## Tc00.1047053511583.40, Tricarboxylate carrier, putative, Trypanosoma cruzi

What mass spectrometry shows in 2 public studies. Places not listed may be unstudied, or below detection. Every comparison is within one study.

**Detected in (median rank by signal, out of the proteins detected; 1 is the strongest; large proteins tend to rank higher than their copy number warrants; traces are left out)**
* cultured cells: rank 480 of 3200 (1 study)
* cultured cells (Trypanosoma cruzi with Rattus norvegicus): rank 1500 of 3100 (1 study)
* epimastigotes: rank 3500 of 7500 (1 study)

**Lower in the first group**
* amastigotes vs epimastigotes, in Trypanosoma cruzi Sylvio X10 amastigotes purified from infected H9-C2 cardiomyocyte cultures vs Trypanosoma cruzi Sylvio X10 epimastigotes from axenic culture: 4.6x (n=4)
* cell-derived trypomastigotes vs epimastigotes, in Trypanosoma cruzi Sylvio X10 cell culture-derived trypomastigotes from infected H9-C2 cardiomyocyte cultures vs Trypanosoma cruzi Sylvio X10 epimastigotes from axenic culture: 2.2x (n=4)